Title: rpsC, 30S ribosomal protein S3 in Azotobacter vinelandii

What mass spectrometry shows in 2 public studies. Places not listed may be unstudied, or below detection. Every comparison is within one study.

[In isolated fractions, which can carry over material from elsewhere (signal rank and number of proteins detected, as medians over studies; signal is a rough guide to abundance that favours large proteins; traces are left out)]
• cultured cells, partially purified extract: #16 of 1300 (1 study)
• cultured cells, outer membrane: #45 of 430 (1 study)
• cultured cells, cytoplasm: #97 of 750 (1 study)